## SH3 domain-containing GRB2-like protein (dnbp-1), Caenorhabditis elegans

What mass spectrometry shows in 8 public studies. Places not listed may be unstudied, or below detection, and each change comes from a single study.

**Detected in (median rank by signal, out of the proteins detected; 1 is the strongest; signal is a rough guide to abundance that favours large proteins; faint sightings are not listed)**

- whole organism | rank 2500 of 4300 (4 studies, 2000 to 3400)
- whole animal | rank 2900 of 5000 (3 studies, 2300 to 3300)

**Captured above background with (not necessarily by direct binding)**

- TurboID::NPP-14 pull-down vs TurboID::PIE-1 3'UTR control, in TurboID proximity-labelling pull-downs from adult Caenorhabditis elegans: 2.6-fold (n=3)